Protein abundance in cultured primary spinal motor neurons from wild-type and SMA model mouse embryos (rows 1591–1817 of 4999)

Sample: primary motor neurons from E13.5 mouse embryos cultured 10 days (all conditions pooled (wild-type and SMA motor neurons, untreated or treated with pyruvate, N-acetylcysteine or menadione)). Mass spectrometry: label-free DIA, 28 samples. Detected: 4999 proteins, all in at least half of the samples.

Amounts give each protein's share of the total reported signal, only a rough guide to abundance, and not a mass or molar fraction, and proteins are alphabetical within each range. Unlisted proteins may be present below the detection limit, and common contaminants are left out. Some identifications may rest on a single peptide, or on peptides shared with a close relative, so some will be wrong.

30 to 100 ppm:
{"symbol": "Abhd12", "protein_name": "Lysophosphatidylserine lipase ABHD12"}
{"symbol": "Acadl", "protein_name": "Long-chain specific acyl-CoA dehydrogenase, mitochondrial"}
{"symbol": "Acbd3", "protein_name": "Golgi resident protein GCP60"}
{"symbol": "Aco1", "protein_name": "Cytoplasmic aconitate hydratase"}
{"symbol": "Acp2", "protein_name": "Lysosomal acid phosphatase"}
{"symbol": "Acsf2", "protein_name": "Medium-chain acyl-CoA ligase ACSF2, mitochondrial"}
{"symbol": "Acsl3", "protein_name": "Fatty acid CoA ligase Acsl3"}
{"symbol": "Actl6b", "protein_name": "Actin-like protein 6B"}
{"symbol": "Adcyap1", "protein_name": "Pituitary adenylate cyclase-activating polypeptide"}
{"symbol": "Add3", "protein_name": "Gamma-adducin"}
{"symbol": "Ahi1", "protein_name": "Jouberin"}
{"symbol": "Aifm1", "protein_name": "Apoptosis-inducing factor 1, mitochondrial"}
{"symbol": "Aip", "protein_name": "AH receptor-interacting protein"}
{"symbol": "Akr1e2", "protein_name": "1,5-anhydro-D-fructose reductase"}
{"symbol": "Alad", "protein_name": "Delta-aminolevulinic acid dehydratase"}
{"symbol": "Aldh18a1", "protein_name": "Delta-1-pyrroline-5-carboxylate synthase"}
{"symbol": "Aldh3a2", "protein_name": "Aldehyde dehydrogenase family 3 member A2"}
{"symbol": "Ampd2", "protein_name": "AMP deaminase 2"}
{"symbol": "Anp32e", "protein_name": "Acidic leucine-rich nuclear phosphoprotein 32 family member E"}
{"symbol": "Ap1s2", "protein_name": "AP-1 complex subunit sigma-2"}
{"symbol": "Apba1", "protein_name": "Amyloid-beta A4 precursor protein-binding family A member 1"}
{"symbol": "Apeh", "protein_name": "Acylamino-acid-releasing enzyme"}
{"symbol": "Apmap", "protein_name": "Adipocyte plasma membrane-associated protein"}
{"symbol": "Armc1", "protein_name": "Armadillo repeat-containing protein 1"}
{"symbol": "Armc10", "protein_name": "Armadillo repeat-containing protein 10"}
{"symbol": "Atl1", "protein_name": "Atlastin-1"}
{"symbol": "Atxn7l3b", "protein_name": "Ataxin-7-like protein 3B"}
{"symbol": "Auh", "protein_name": "Methylglutaconyl-CoA hydratase, mitochondrial"}
{"symbol": "Avl9", "protein_name": "Late secretory pathway protein AVL9 homolog"}
{"symbol": "B2m", "protein_name": "Beta-2-microglobulin"}
{"symbol": "Baz1b", "protein_name": "Tyrosine-protein kinase BAZ1B"}
{"symbol": "Bri3bp", "protein_name": "BRI3-binding protein"}
{"symbol": "Bzw2", "protein_name": "eIF5-mimic protein 1"}
{"symbol": "Cd99l2", "protein_name": "CD99 antigen-like protein 2"}
{"symbol": "Cdc5l", "protein_name": "Cell division cycle 5-like protein"}
{"symbol": "Cdk5", "protein_name": "Cyclin-dependent kinase 5"}
{"symbol": "Cdv3", "protein_name": "Protein CDV3"}
{"symbol": "Ciapin1", "protein_name": "Anamorsin"}
{"symbol": "Clint1", "protein_name": "Clathrin interactor 1"}
{"symbol": "Clvs1", "protein_name": "Clavesin-1"}
{"symbol": "Cntfr", "protein_name": "Ciliary neurotrophic factor receptor subunit alpha"}
{"symbol": "Cops7b", "protein_name": "COP9 signalosome complex subunit 7b"}
{"symbol": "Crk", "protein_name": "Adapter molecule crk"}
{"symbol": "Crtac1", "protein_name": "Cartilage acidic protein 1"}
{"symbol": "Csnk2a2", "protein_name": "Casein kinase II subunit alpha'"}
{"symbol": "Cst3", "protein_name": "Cystatin-C"}
{"symbol": "Cstf2", "protein_name": "Cleavage stimulation factor subunit 2"}
{"symbol": "Ctnnd2", "protein_name": "Catenin delta-2"}
{"symbol": "Ctsa", "protein_name": "Lysosomal protective protein"}
{"symbol": "Dcps", "protein_name": "m7GpppX diphosphatase"}
{"symbol": "Dek", "protein_name": "Protein DEK"}
{"symbol": "Dlg1", "protein_name": "Disks large homolog 1"}
{"symbol": "Dnajc7", "protein_name": "DnaJ homolog subfamily C member 7"}
{"symbol": "Dpp3", "protein_name": "Dipeptidyl peptidase 3"}
{"symbol": "Drg2", "protein_name": "Developmentally-regulated GTP-binding protein 2"}
{"symbol": "Echdc1", "protein_name": "Ethylmalonyl-CoA decarboxylase"}
{"symbol": "Edc3", "protein_name": "Enhancer of mRNA-decapping protein 3"}
{"symbol": "Edf1", "protein_name": "Endothelial differentiation-related factor 1"}
{"symbol": "Eif1ax", "protein_name": "Eukaryotic translation initiation factor 1A, X-chromosomal"}
{"symbol": "Eif6", "protein_name": "Eukaryotic translation initiation factor 6"}
{"symbol": "Emb", "protein_name": "Embigin"}
{"symbol": "Enah", "protein_name": "Protein enabled homolog"}
{"symbol": "Endod1", "protein_name": "Endonuclease domain-containing 1 protein"}
{"symbol": "Ensa", "protein_name": "Alpha-endosulfine"}
{"symbol": "Ethe1", "protein_name": "Persulfide dioxygenase ETHE1, mitochondrial"}
{"symbol": "Faf2", "protein_name": "FAS-associated factor 2"}
{"symbol": "Fam171a2", "protein_name": "Protein FAM171A2"}
{"symbol": "Fbxl16", "protein_name": "F-box/LRR-repeat protein 16"}
{"symbol": "Fermt2", "protein_name": "Fermitin family homolog 2"}
{"symbol": "Fkbp9", "protein_name": "Peptidyl-prolyl cis-trans isomerase FKBP9"}
{"symbol": "Fundc2", "protein_name": "FUN14 domain-containing protein 2"}
{"symbol": "Fxn", "protein_name": "Frataxin, mitochondrial"}
{"symbol": "Gart", "protein_name": "Trifunctional purine biosynthetic protein adenosine-3"}
{"symbol": "Gatd1", "protein_name": "Glutamine amidotransferase-like class 1 domain-containing protein 1"}
{"symbol": "Gba1", "protein_name": "Lysosomal acid glucosylceramidase"}
{"symbol": "Gdap1", "protein_name": "Ganglioside-induced differentiation-associated protein 1"}
{"symbol": "Git1", "protein_name": "ARF GTPase-activating protein GIT1"}
{"symbol": "Gng12", "protein_name": "Guanine nucleotide-binding protein G(I)/G(S)/G(O) subunit gamma-12"}
{"symbol": "Gpc1", "protein_name": "Glypican-1"}
{"symbol": "Gpx4", "protein_name": "Phospholipid hydroperoxide glutathione peroxidase GPX4"}
{"symbol": "Grin1", "protein_name": "Glutamate receptor ionotropic, NMDA 1"}
{"symbol": "Gstm5", "protein_name": "Glutathione S-transferase Mu 5"}
{"symbol": "Gtf2i", "protein_name": "General transcription factor II-I"}
{"symbol": "H2-D1", "protein_name": "H-2 class I histocompatibility antigen, D-B alpha chain"}
{"symbol": "Hcfc1", "protein_name": "Host cell factor 1"}
{"symbol": "Hibch", "protein_name": "3-hydroxyisobutyryl-CoA hydrolase, mitochondrial"}
{"symbol": "Hnrnpll", "protein_name": "Heterogeneous nuclear ribonucleoprotein L-like"}
{"symbol": "Hnrnpul1", "protein_name": "Heterogeneous nuclear ribonucleoprotein U-like protein 1"}
{"symbol": "Hsbp1", "protein_name": "Heat shock factor-binding protein 1"}
{"symbol": "Hspa13", "protein_name": "Heat shock 70 kDa protein 13"}
{"symbol": "Hspb1", "protein_name": "Heat shock protein beta-1"}
{"symbol": "Hspg2", "protein_name": "Basement membrane-specific heparan sulfate proteoglycan core protein"}
{"symbol": "Hypk", "protein_name": "Huntingtin-interacting protein K"}
{"symbol": "Iars2", "protein_name": "Isoleucine--tRNA ligase, mitochondrial"}
{"symbol": "Icam1", "protein_name": "Intercellular adhesion molecule 1"}
{"symbol": "Ifitm2", "protein_name": "Interferon-induced transmembrane protein 2"}
{"symbol": "Igsf3", "protein_name": "Immunoglobulin superfamily member 3"}
{"symbol": "Ipo4", "protein_name": "Importin-4"}
{"symbol": "Irgq", "protein_name": "Immunity-related GTPase family Q protein"}
{"symbol": "Isca2", "protein_name": "Iron-sulfur cluster assembly 2 homolog, mitochondrial"}
{"symbol": "Itgb5", "protein_name": "Integrin beta-5"}
{"symbol": "Jam3", "protein_name": "Junctional adhesion molecule C"}
{"symbol": "Kpna1", "protein_name": "Importin subunit alpha-5"}
{"symbol": "Lrrc47", "protein_name": "Leucine-rich repeat-containing protein 47"}
{"symbol": "Lrrc4b", "protein_name": "Leucine-rich repeat-containing protein 4B"}
{"symbol": "Lyplal1", "protein_name": "Lysophospholipase-like protein 1"}
{"symbol": "Map1s", "protein_name": "Microtubule-associated protein 1S"}
{"symbol": "Mapk10", "protein_name": "Mitogen-activated protein kinase 10"}
{"symbol": "Mapk8ip3", "protein_name": "C-Jun-amino-terminal kinase-interacting protein 3"}
{"symbol": "Mark3", "protein_name": "MAP/microtubule affinity-regulating kinase 3"}
{"symbol": "Mat2a", "protein_name": "S-adenosylmethionine synthase isoform type-2"}
{"symbol": "Mat2b", "protein_name": "Methionine adenosyltransferase 2 subunit beta"}
{"symbol": "Mcrip1", "protein_name": "Mapk-regulated corepressor-interacting protein 1"}
{"symbol": "Mdp1", "protein_name": "Magnesium-dependent phosphatase 1"}
{"symbol": "Mfge8", "protein_name": "Lactadherin"}
{"symbol": "Mical3", "protein_name": "[F-actin]-monooxygenase MICAL3"}
{"symbol": "Mlec", "protein_name": "Malectin"}
{"symbol": "Mpdu1", "protein_name": "Mannose-P-dolichol utilization defect 1 protein"}
{"symbol": "Msi2", "protein_name": "RNA-binding protein Musashi homolog 2"}
{"symbol": "Mtcl3", "protein_name": "Microtubule cross-linking factor 3"}
{"symbol": "Mtx1", "protein_name": "Metaxin-1"}
{"symbol": "Myg1", "protein_name": "MYG1 exonuclease"}
{"symbol": "Nagk", "protein_name": "N-acetyl-D-glucosamine kinase"}
{"symbol": "Nans", "protein_name": "N-acetylneuraminate-9-phosphate synthase"}
{"symbol": "Nasp", "protein_name": "Nuclear autoantigenic sperm protein"}
{"symbol": "Ncs1", "protein_name": "Neuronal calcium sensor 1"}
{"symbol": "Ndrg1", "protein_name": "Protein NDRG1"}
{"symbol": "Ndufa11", "protein_name": "NADH dehydrogenase [ubiquinone] 1 alpha subcomplex subunit 11"}
{"symbol": "Nectin1", "protein_name": "Nectin-1"}
{"symbol": "Neo1", "protein_name": "Neogenin"}
{"symbol": "Nfu1", "protein_name": "NFU1 iron-sulfur cluster scaffold homolog, mitochondrial"}
{"symbol": "Nipbl", "protein_name": "Nipped-B-like protein"}
{"symbol": "Nmt2", "protein_name": "Glycylpeptide N-tetradecanoyltransferase 2"}
{"symbol": "Npl", "protein_name": "N-acetylneuraminate lyase"}
{"symbol": "Nptxr", "protein_name": "Neuronal pentraxin receptor"}
{"symbol": "Nrxn2", "protein_name": "Neurexin-2"}
{"symbol": "Nrxn3", "protein_name": "Neurexin-3"}
{"symbol": "Numbl", "protein_name": "Numb-like protein"}
{"symbol": "Nup85", "protein_name": "Nuclear pore complex protein Nup85"}
{"symbol": "Pabpn1", "protein_name": "Polyadenylate-binding protein 2"}
{"symbol": "Pacs1", "protein_name": "Phosphofurin acidic cluster sorting protein 1"}
{"symbol": "Pam", "protein_name": "Peptidyl-glycine alpha-amidating monooxygenase"}
{"symbol": "Pccb", "protein_name": "Propionyl-CoA carboxylase beta chain, mitochondrial"}
{"symbol": "Pcyt2", "protein_name": "Ethanolamine-phosphate cytidylyltransferase"}
{"symbol": "Pdcd10", "protein_name": "Programmed cell death protein 10"}
{"symbol": "Pdxdc1", "protein_name": "Pyridoxal-dependent decarboxylase domain-containing protein 1"}
{"symbol": "Penk", "protein_name": "Proenkephalin-A"}
{"symbol": "Phf24", "protein_name": "PHD finger protein 24"}
{"symbol": "Plxna4", "protein_name": "Plexin-A4"}
{"symbol": "Ppa2", "protein_name": "Inorganic pyrophosphatase 2, mitochondrial"}
{"symbol": "Ppfia3", "protein_name": "Liprin-alpha-3"}
{"symbol": "Ppm1b", "protein_name": "Protein phosphatase 1B"}
{"symbol": "Ppm1h", "protein_name": "Protein phosphatase 1H"}
{"symbol": "Ppp1r14b", "protein_name": "Protein phosphatase 1 regulatory subunit 14B"}
{"symbol": "Ppp2cb", "protein_name": "Serine/threonine-protein phosphatase 2A catalytic subunit beta isoform"}
{"symbol": "Ppp2r5b", "protein_name": "Serine/threonine-protein phosphatase 2A 56 kDa regulatory subunit beta isoform"}
{"symbol": "Ppp4c", "protein_name": "Serine/threonine-protein phosphatase 4 catalytic subunit"}
{"symbol": "Preb", "protein_name": "Guanine nucleotide-exchange factor SEC12"}
{"symbol": "Prkar1b", "protein_name": "cAMP-dependent protein kinase type I-beta regulatory subunit"}
{"symbol": "Psip1", "protein_name": "PC4 and SFRS1-interacting protein"}
{"symbol": "Ptk7", "protein_name": "Inactive tyrosine-protein kinase 7"}
{"symbol": "Ptprd", "protein_name": "Receptor-type tyrosine-protein phosphatase delta"}
{"symbol": "Q91V76", "protein_name": "Ester hydrolase C11orf54 homolog"}
{"symbol": "Rab4a", "protein_name": "Ras-related protein Rab-4A"}
{"symbol": "Rab4b", "protein_name": "Ras-related protein Rab-4B"}
{"symbol": "Rangap1", "protein_name": "Ran GTPase-activating protein 1"}
{"symbol": "Rbm39", "protein_name": "RNA-binding protein 39"}
{"symbol": "Rcc2", "protein_name": "Protein RCC2"}
{"symbol": "Relch", "protein_name": "RAB11-binding protein RELCH"}
{"symbol": "Rgs7", "protein_name": "Regulator of G-protein signaling 7"}
{"symbol": "Rps27l", "protein_name": "Small ribosomal subunit protein eS27-like"}
{"symbol": "S100a6", "protein_name": "Protein S100-A6"}
{"symbol": "Scg5", "protein_name": "Neuroendocrine protein 7B2"}
{"symbol": "Sdhc", "protein_name": "Succinate dehydrogenase cytochrome b560 subunit, mitochondrial"}
{"symbol": "Sec13", "protein_name": "Protein SEC13 homolog"}
{"symbol": "Sec23ip", "protein_name": "SEC23-interacting protein"}
{"symbol": "Septin6", "protein_name": "Septin-6"}
{"symbol": "Setd2", "protein_name": "Histone-lysine N-methyltransferase SETD2"}
{"symbol": "Sez6l2", "protein_name": "Seizure 6-like protein 2"}
{"symbol": "Sf1", "protein_name": "Splicing factor 1"}
{"symbol": "Sgip1", "protein_name": "SH3-containing GRB2-like protein 3-interacting protein 1"}
{"symbol": "Sh3gl1", "protein_name": "Endophilin-A2"}
{"symbol": "Slc1a2", "protein_name": "Excitatory amino acid transporter 2"}
{"symbol": "Slc4a8", "protein_name": "Electroneutral sodium bicarbonate exchanger 1"}
{"symbol": "Slc6a1", "protein_name": "Sodium- and chloride-dependent GABA transporter 1"}
{"symbol": "Slc6a17", "protein_name": "Sodium-dependent neutral amino acid transporter SLC6A17"}
{"symbol": "Smpd1", "protein_name": "Sphingomyelin phosphodiesterase"}
{"symbol": "Sms", "protein_name": "Spermine synthase"}
{"symbol": "Snap47", "protein_name": "Synaptosomal-associated protein 47"}
{"symbol": "Snx6", "protein_name": "Sorting nexin-6"}
{"symbol": "Srp54", "protein_name": "Signal recognition particle subunit SRP54"}
{"symbol": "Srpk2", "protein_name": "SRSF protein kinase 2"}
{"symbol": "Srprb", "protein_name": "Signal recognition particle receptor subunit beta"}
{"symbol": "Srrt", "protein_name": "Serrate RNA effector molecule homolog"}
{"symbol": "Srsf6", "protein_name": "Serine/arginine-rich splicing factor 6"}
{"symbol": "Stmn3", "protein_name": "Stathmin-3"}
{"symbol": "Strn4", "protein_name": "Striatin-4"}
{"symbol": "Suclg2", "protein_name": "Succinate--CoA ligase [GDP-forming] subunit beta, mitochondrial"}
{"symbol": "Surf4", "protein_name": "Surfeit locus protein 4"}
{"symbol": "Tcerg1", "protein_name": "Transcription elongation regulator 1"}
{"symbol": "Tia1", "protein_name": "Cytotoxic granule associated RNA binding protein TIA1"}
{"symbol": "Tm9sf2", "protein_name": "Transmembrane 9 superfamily member 2"}
{"symbol": "Tmem30a", "protein_name": "Cell cycle control protein 50A"}
{"symbol": "Tomm22", "protein_name": "Mitochondrial import receptor subunit TOM22 homolog"}
{"symbol": "Tp53bp1", "protein_name": "TP53-binding protein 1"}
{"symbol": "Trappc9", "protein_name": "Trafficking protein particle complex subunit 9"}
{"symbol": "Trim67", "protein_name": "Tripartite motif-containing protein 67"}
{"symbol": "Tsc22d1", "protein_name": "TSC22 domain family protein 1"}
{"symbol": "Tspan13", "protein_name": "Tetraspanin-13"}
{"symbol": "Tspan9", "protein_name": "Tetraspanin-9"}
{"symbol": "Uap1l1", "protein_name": "UDP-N-acetylhexosamine pyrophosphorylase-like protein 1"}
{"symbol": "Ube2h", "protein_name": "Ubiquitin-conjugating enzyme E2 H"}
{"symbol": "Ube2r2", "protein_name": "Ubiquitin-conjugating enzyme E2 R2"}
{"symbol": "Ube3a", "protein_name": "Ubiquitin-protein ligase E3A"}
{"symbol": "Ubr4", "protein_name": "E3 ubiquitin-protein ligase UBR4"}
{"symbol": "Uchl5", "protein_name": "Ubiquitin carboxyl-terminal hydrolase isozyme L5"}
{"symbol": "Ufc1", "protein_name": "Ubiquitin-fold modifier-conjugating enzyme 1"}
{"symbol": "Uqcr10", "protein_name": "Cytochrome b-c1 complex subunit 9"}
{"symbol": "Usp7", "protein_name": "Ubiquitin carboxyl-terminal hydrolase 7"}
{"symbol": "Vars1", "protein_name": "Valine--tRNA ligase"}
{"symbol": "Vps11", "protein_name": "Vacuolar protein sorting-associated protein 11 homolog"}
{"symbol": "Vps25", "protein_name": "Vacuolar protein-sorting-associated protein 25"}
{"symbol": "Wasf1", "protein_name": "Actin-binding protein WASF1"}
{"symbol": "Wdr37", "protein_name": "WD repeat-containing protein 37"}
{"symbol": "Wdr6", "protein_name": "tRNA (34-2'-O)-methyltransferase regulator WDR6"}
{"symbol": "Wipi2", "protein_name": "WD repeat domain phosphoinositide-interacting protein 2"}
{"symbol": "Xpo1", "protein_name": "Exportin-1"}